LOC123098360, Uncharacterized protein, Triticum aestivum

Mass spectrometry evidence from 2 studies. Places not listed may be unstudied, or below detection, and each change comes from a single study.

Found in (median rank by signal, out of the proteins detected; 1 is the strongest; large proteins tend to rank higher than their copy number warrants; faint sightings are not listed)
• leaf	no. 63 of 4100 (1 study)
• root	no. 310 of 6100 (1 study)

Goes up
• drought (20% PEG-6000, 8 days) vs control — leaves of hydroponically grown wheat seedlings (cultivar Leningradskaya 6) — 1.6-fold (n=3)